## Rhodotorula toruloides RHTO_06248, 40S ribosomal protein s22 [M7XK72]

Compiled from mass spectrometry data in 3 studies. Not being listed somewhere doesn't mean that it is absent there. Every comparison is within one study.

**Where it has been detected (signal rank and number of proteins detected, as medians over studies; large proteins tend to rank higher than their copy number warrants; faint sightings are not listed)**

cultured cells [rank 96 of 2800 (3 studies, 85 to 110)]

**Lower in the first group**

xylose vs glucose as sole carbon source, in Rhodotorula toruloides CBS 14 cells grown in batch bioreactor cultures under nitrogen limitation: 1.6-fold (n=3)
adapted strain with 20 mmol/L H2O2 (171 h) vs parental strain without H2O2 (168 h), both in late stationary phase, in Rhodotorula toruloides cells grown on xylose in batch bioreactors: 1.7-fold (n=3)